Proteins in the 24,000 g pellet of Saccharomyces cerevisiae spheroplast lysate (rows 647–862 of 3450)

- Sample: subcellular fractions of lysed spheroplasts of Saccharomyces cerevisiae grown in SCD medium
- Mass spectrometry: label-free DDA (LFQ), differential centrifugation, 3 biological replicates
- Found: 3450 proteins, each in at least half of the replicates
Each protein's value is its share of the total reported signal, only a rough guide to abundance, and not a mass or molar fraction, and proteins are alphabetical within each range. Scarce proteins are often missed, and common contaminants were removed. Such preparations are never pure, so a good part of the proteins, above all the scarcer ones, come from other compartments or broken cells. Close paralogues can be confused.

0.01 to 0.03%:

| symbol | protein name | usual location |
| --- | --- | --- |
| ABF1 | ARS-binding factor 1 | nucleus |
| ADE12 | Adenylosuccinate synthetase | cytoplasm |
| AHA1 | Hsp90 co-chaperone AHA1 | cytoplasm |
| AIM7 | Protein AIM7 | cytoplasm and nucleus |
| APT1 | Adenine phosphoribosyltransferase 1 | cytoplasm and nucleus |
| ARC15 | Actin-related protein 2/3 complex subunit 5 | cytoplasm and cytoskeleton |
| ARC40 | Actin-related protein 2/3 complex subunit 1 | cytoplasm and cytoskeleton |
| ARO8 | Aromatic/aminoadipate aminotransferase 1 | cytoplasm |
| ARP9 | Actin-like protein ARP9 | nucleus |
| AST2 | Protein AST2 |  |
| BAP2 | Leu/Val/Ile amino-acid permease | cell membrane |
| BAP3 | Valine amino-acid permease | membrane |
| BEM2 | GTPase-activating protein BEM2/IPL2 |  |
| BET3 | Trafficking protein particle complex subunit BET3 | Golgi and endoplasmic reticulum |
| BFR2 | Protein BFR2 | nucleus and nucleolus |
| BMS1 | Ribosome biogenesis protein BMS1 | cytoplasm and nucleus |
| BOS1 | Protein transport protein BOS1 | Golgi and endoplasmic reticulum |
| BZZ1 | Protein BZZ1 | cytoplasm and cytoskeleton |
| CAB1 | Pantothenate kinase CAB1 | cytoplasm and nucleus |
| CAJ1 | Protein CAJ1 |  |
| CBR1 | NADH-cytochrome b5 reductase 1 | mitochondrion |
| CCT6 | T-complex protein 1 subunit zeta | cytoplasm |
| CDC10 | Cell division control protein 10 | membrane and bud neck |
| CDC14 | Tyrosine-protein phosphatase CDC14 | nucleus and nucleolus |
| CDC39 | General negative regulator of transcription subunit 1 | cytoplasm and nucleus |
| CHD1 | Chromo domain-containing protein 1 | nucleus |
| CHO2 | Phosphatidylethanolamine N-methyltransferase | endoplasmic reticulum |
| CHS3 | Chitin synthase 3 | cell membrane and bud neck |
| CKB2 | Casein kinase II subunit beta' |  |
| CMS1 | Protein CMS1 | nucleus |
| COP1 | Coatomer subunit alpha | cytoplasm and Golgi |
| DBP5 | ATP-dependent RNA helicase DBP5 | cytoplasm and nucleus |
| DBP8 | ATP-dependent RNA helicase DBP8 | nucleus and nucleolus |
| DFM1 | DER1-like family member protein 1 | endoplasmic reticulum |
| DHH1 | ATP-dependent RNA helicase DHH1 | cytoplasm and p-body |
| DIP5 | Dicarboxylic amino acid permease | membrane |
| DNF1 | Phospholipid-transporting ATPase DNF1 | cell membrane and endosome membrane |
| DOP1 | Protein DOP1 | Golgi |
| DRS1 | ATP-dependent RNA helicase DRS1 | nucleus and nucleolus |
| DSK2 | Ubiquitin domain-containing protein DSK2 | nucleus |
| DST1 | Transcription elongation factor S-II | nucleus |
| ECM14 | Inactive metallocarboxypeptidase ECM14 | vacuole and secreted |
| ECM25 | Protein ECM25 | cytoplasm |
| EFG1 | rRNA-processing protein EFG1 | nucleus and nucleolus |
| ELO2 | Fatty acid elongase 2 | endoplasmic reticulum |
| EPT1 | Choline/ethanolaminephosphotransferase 1 | Golgi |
| ERG25 | C-4 methylsterol oxidase ERG25 | endoplasmic reticulum |
| ERG27 | 3-keto-steroid reductase ERG27 | endoplasmic reticulum and lipid droplet |
| ERG3 | Delta(7)-sterol 5(6)-desaturase ERG3 | endoplasmic reticulum |
| ERG4 | Delta(24(24(1)))-sterol reductase ERG4 | endoplasmic reticulum |
| ERV41 | ER-derived vesicles protein ERV41 | endoplasmic reticulum and Golgi |
| ESF2 | Pre-rRNA-processing protein ESF2 | nucleus and nucleolus |
| ESS1 | Peptidyl-prolyl cis-trans isomerase ESS1 | cytoplasm and nucleus |
| FCF1 | rRNA-processing protein FCF1 | nucleus and nucleolus |
| FCF2 | rRNA-processing protein FCF2 | nucleus and nucleolus |
| FRS1 | Phenylalanine--tRNA ligase beta subunit | cytoplasm |
| FSH1 | Family of serine hydrolases 1 | cytoplasm and nucleus |
| FUI1 | Uridine permease | membrane |
| FUN26 | Nucleoside transporter FUN26 | membrane |
| FUS3 | Mitogen-activated protein kinase FUS3 | nucleus and cytoplasm |
| GDI1 | Rab GDP-dissociation inhibitor | cytoplasm |
| GEF1 | Anion/proton exchange transporter GEF1 | Golgi and endosome membrane |
| GLN1 | Glutamine synthetase | cytoplasm |
| GLY1 | Low specificity L-threonine aldolase |  |
| HEM13 | Oxygen-dependent coproporphyrinogen-III oxidase | cytoplasm |
| HIS1 | ATP phosphoribosyltransferase | cytoplasm |
| HIS4 | Histidine biosynthesis trifunctional protein |  |
| HRK1 | Serine/threonine-protein kinase HRK1 | cytoplasm |
| HRP1 | Nuclear polyadenylated RNA-binding protein 4 | cytoplasm and nucleus |
| HSP104 | Heat shock protein 104 | cytoplasm and nucleus |
| IKI3 | Elongator complex protein 1 | cytoplasm and nucleus |
| INP53 | Polyphosphatidylinositol phosphatase INP53 | cytoplasm |
| IPI3 | Pre-rRNA-processing protein IPI3 | nucleus |
| IPT1 | Inositolphosphotransferase 1 | Golgi |
| ISW1 | ISWI chromatin-remodeling complex ATPase ISW1 | nucleus |
| KTR4 | Probable mannosyltransferase KTR4 | membrane |
| LCP5 | U3 small nucleolar ribonucleoprotein protein LCP5 | nucleus and nucleolus |
| LEM3 | Phospholipid-transporting ATPase accessory subunit LEM3 | cell membrane |
| LHP1 | La protein homolog | nucleus |
| LOC1 | 60S ribosomal subunit assembly/export protein LOC1 | nucleus and nucleolus |
| LSM1 | LSM1-LSM7 complex subunit LSM1 | nucleus and cytoplasm |
| LSM2 | LSM complex subunit LSM2 | nucleus and nucleolus |
| LSM5 | LSM complex subunit LSM5 | nucleus and nucleolus |
| LSO2 | Protein LSO2 | nucleus and cytoplasm |
| MAK16 | Protein MAK16 | nucleus |
| MAK5 | ATP-dependent RNA helicase MAK5 | nucleus and nucleolus |
| MDM20 | N-terminal acetyltransferase B complex subunit MDM20 | cytoplasm |
| MDY2 | Ubiquitin-like protein MDY2 | cytoplasm and cytosol |
| MET17 | Homocysteine/cysteine synthase | cytoplasm |
| MON2 | Protein MON2 | Golgi |
| MTQ1 | Mitochondrial MRF1 N(5)-glutamine methyltransferase MTQ1 | mitochondrion |
| MVD1 | Diphosphomevalonate decarboxylase |  |
| MYO2 | Myosin-2 | bud neck and bud tip |
| NAM7 | ATP-dependent helicase NAM7 | cytoplasm |
| NAP1 | Nucleosome assembly protein | cytoplasm and nucleus |
| NAT1 | N-terminal acetyltransferase A complex subunit NAT1 | cytoplasm |
| NCE102 | Non-classical export protein 2 | cell membrane |
| NCR1 | NPC intracellular sterol transporter 1-related protein 1 | vacuole |
| NMD3 | 60S ribosomal export protein NMD3 | cytoplasm and nucleus |
| NOB1 | 20S-pre-rRNA D-site endonuclease NOB1 | cytoplasm and nucleus |
| NOP16 | Nucleolar protein 16 | nucleus and nucleolus |
| NOP53 | Ribosome biogenesis protein NOP53 | nucleus and nucleolus |
| NOP6 | Nucleolar protein 6 | nucleus and nucleolus |
| NOP9 | Nucleolar protein 9 | nucleus and nucleolus |
| NOT5 | General negative regulator of transcription subunit 5 | cytoplasm and nucleus |
| NRP1 | Putative RNA-binding protein involved in heterochromatin assembly | chromosome and nucleus |
| NSA1 | Ribosome biogenesis protein NSA1 | nucleus and nucleolus |
| NSA2 | Ribosome biogenesis protein NSA2 | nucleus and nucleolus |
| PAA1 | Polyamine N-acetyltransferase 1 | cytoplasm |
| PGA2 | Processing of GAS1 and ALP protein 2 | endoplasmic reticulum and nucleus |
| PMT2 | Dolichyl-phosphate-mannose--protein mannosyltransferase 2 | endoplasmic reticulum |
| PNC1 | Nicotinamidase | cytoplasm and nucleus |
| PNO1 | Pre-rRNA-processing protein PNO1 | cytoplasm and nucleus |
| POL2 | DNA polymerase epsilon catalytic subunit A | nucleus |
| PRO2 | Gamma-glutamyl phosphate reductase |  |
| PRO3 | Pyrroline-5-carboxylate reductase |  |
| PWP1 | Periodic tryptophan protein 1 |  |
| PYP1 | Polyol phosphate phosphatase PYP1 | cytoplasm and nucleus |
| RAD52 | DNA repair and recombination protein RAD52 | nucleus |
| RBG2 | Ribosome-interacting GTPase 2 | cytoplasm |
| RET1 | DNA-directed RNA polymerase III subunit RPC2 | nucleus |
| RET3 | Coatomer subunit zeta | cytoplasm and Golgi |
| RFC4 | Replication factor C subunit 4 | nucleus |
| RFC5 | Replication factor C subunit 5 | nucleus |
| RFU1 | Regulator of free ubiquitin chains 1 | endosome |
| RGD2 | Rho-GTPase-activating protein RGD2 |  |
| RGD3 | Rho-GTPase-activating protein RGD3 | cytoplasmic vesicle membrane and cell membrane |
| RIB4 | 6,7-dimethyl-8-ribityllumazine synthase | mitochondrion |
| RIO1 | Serine/threonine-protein kinase RIO1 | cytoplasm |
| RIX1 | Pre-rRNA-processing protein RIX1 | nucleus |
| RIX7 | Ribosome biogenesis ATPase RIX7 | nucleus and nucleolus |
| RNR1 | Ribonucleoside-diphosphate reductase large chain 1 | cytoplasm |
| RNR2 | Ribonucleoside-diphosphate reductase small chain 1 | nucleus |
| RNR4 | Ribonucleoside-diphosphate reductase small chain 2 | nucleus |
| RPC31 | DNA-directed RNA polymerase III subunit RPC7 | nucleus |
| RPC82 | DNA-directed RNA polymerase III subunit RPC3 | cytoplasm and nucleus |
| RPL29 | Large ribosomal subunit protein eL29 | cytoplasm |
| RPO31 | DNA-directed RNA polymerase III subunit RPC1 | nucleus |
| RPS9A | Small ribosomal subunit protein uS4A | cytoplasm and nucleus |
| RRP15 | Ribosomal RNA-processing protein 15 | nucleus and nucleolus |
| RRP3 | ATP-dependent rRNA helicase RRP3 | nucleus |
| RRP6 | Exosome complex exonuclease RRP6 | nucleus and nucleolus |
| RRP7 | Ribosomal RNA-processing protein 7 | nucleus and nucleolus |
| RRP8 | 25S rRNA (adenine(645)-N(1))-methyltransferase | nucleus and nucleolus |
| RSC6 | Chromatin structure-remodeling complex protein RSC6 | nucleus |
| RSC8 | Chromatin structure-remodeling complex protein RSC8 | nucleus |
| RSC9 | Chromatin structure-remodeling complex subunit RSC9 | nucleus |
| RSP5 | E3 ubiquitin-protein ligase RSP5 | cytoplasm and nucleus |
| RVB1 | RuvB-like protein 1 | nucleus |
| RVS161 | Reduced viability upon starvation protein 161 | cytoplasm and cytoskeleton |
| SAM3 | S-adenosylmethionine permease SAM3 | membrane and endoplasmic reticulum |
| SAS10 | Something about silencing protein 10 | nucleus and nucleolus |
| SCW4 | Probable family 17 glucosidase SCW4 | secreted and cell wall |
| SDA1 | Protein SDA1 | nucleus and nucleolus |
| SEC18 | Vesicular-fusion protein SEC18 | cytoplasm |
| SEC28 | Coatomer subunit epsilon | cytoplasm and Golgi |
| SEC63 | Protein translocation protein SEC63 | endoplasmic reticulum and nucleus |
| SFB2 | SED5-binding protein 2 | cytoplasm and Golgi |
| SFH1 | Chromatin structure-remodeling complex subunit SFH1 | nucleus |
| SFT2 | Protein transport protein SFT2 | Golgi |
| SGT2 | Small glutamine-rich tetratricopeptide repeat-containing protein 2 | cytoplasm |
| SKP1 | Suppressor of kinetochore protein 1 | cytoplasm and nucleus |
| SMT3 | Ubiquitin-like protein SMT3 |  |
| SPT5 | Transcription elongation factor SPT5 | nucleus and mitochondrion |
| SSO2 | Protein SSO2 | membrane |
| STE13 | Dipeptidyl aminopeptidase A | vacuole |
| STE2 | Pheromone alpha factor receptor | cell membrane |
| STE24 | CAAX prenyl protease 1 | endoplasmic reticulum |
| TAF5 | SAGA complex/transcription factor TFIID complex subunit TAF5 | nucleus |
| TAF9 | SAGA complex/transcription factor TFIID complex subunit TAF9 | nucleus |
| TDA3 | Putative oxidoreductase TDA3 | cytoplasm and late endosome |
| THG1 | tRNA(His) guanylyltransferase |  |
| TLG1 | t-SNARE affecting a late Golgi compartment protein 1 | Golgi and early endosome membrane |
| TLG2 | t-SNARE affecting a late Golgi compartment protein 2 | Golgi and endosome membrane |
| TMA108 | Protein TMA108 | cytoplasm |
| TOM1 | E3 ubiquitin-protein ligase TOM1 | nucleus and nucleolus |
| TOS1 | Probable circularly permuted 1,3-beta-glucanase TOS1 | secreted and cell wall |
| TPM1 | Tropomyosin-1 | cytoplasm and cytoskeleton |
| TRP5 | Tryptophan synthase |  |
| TRS20 | Trafficking protein particle complex subunit 20 | Golgi and endoplasmic reticulum |
| TRX2 | Thioredoxin-2 | cytoplasm and Golgi |
| TSR1 | Ribosome biogenesis protein TSR1 | cytoplasm and nucleus |
| TVP23 | Golgi apparatus membrane protein TVP23 | Golgi |
| TY2B-GR1 | Transposon Ty2-GR1 Gag-Pol polyprotein | cytoplasm and nucleus |
| UBP15 | Ubiquitin carboxyl-terminal hydrolase 15 | cytoplasm and cytosol |
| UBP3 | Ubiquitin carboxyl-terminal hydrolase 3 |  |
| UBR2 | E3 ubiquitin-protein ligase UBR2 | cytoplasm |
| URA1 | Dihydroorotate dehydrogenase (fumarate) | cytoplasm |
| URA3 | Orotidine 5'-phosphate decarboxylase |  |
| URA5 | Orotate phosphoribosyltransferase 1 |  |
| URB2 | Nucleolar pre-ribosomal-associated protein 2 | nucleus and nucleolus |
| UTP11 | U3 small nucleolar RNA-associated protein 11 | nucleus and nucleolus |
| UTP25 | U3 small nucleolar RNA-associated protein 25 | nucleus and nucleolus |
| VMA13 | V-type proton ATPase subunit H | vacuole |
| VMA5 | V-type proton ATPase subunit C | vacuole |
| VPS17 | Vacuolar protein sorting-associated protein 17 | endomembrane system |
| VPS29 | Vacuolar protein sorting-associated protein 29 |  |
| VPS35 | Vacuolar protein sorting-associated protein 35 | membrane |
| VRP1 | Verprolin | cytoplasm and cytoskeleton |
| YAR1 | Ankyrin repeat-containing protein YAR1 |  |
| YCK2 | Casein kinase I homolog 2 | cell membrane |
| YCL012C | UPF0357 protein YCL012C |  |
| YGR283C | Putative methyltransferase YGR283C | nucleus and nucleolus |
| YHR020W | Putative proline--tRNA ligase YHR020W |  |
| YIP5 | Protein YIP5 | membrane |
| YKT6 | Synaptobrevin homolog YKT6 | cell membrane |
| YLR413W | Cell membrane protein YLR413W | cell membrane |
| YND1 | Golgi apyrase | Golgi and membrane |
| YNR021W | UPF0674 endoplasmic reticulum membrane protein YNR021W | endoplasmic reticulum |
| YNR066C | Uncharacterized membrane glycoprotein YNR066C | membrane |
| YOR342C | Uncharacterized protein YOR342C | cytoplasm and nucleus |
| YPR1 | Aldehyde reductase YPR1 | cytoplasm |
| YPT52 | GTP-binding protein YPT52 | cell membrane and endoplasmic reticulum |
| YPT6 | GTP-binding protein YPT6 | cell membrane |
| YTA7 | ATPase histone chaperone YTA7 | chromosome and centromere |
| ZWF1 | Glucose-6-phosphate 1-dehydrogenase |  |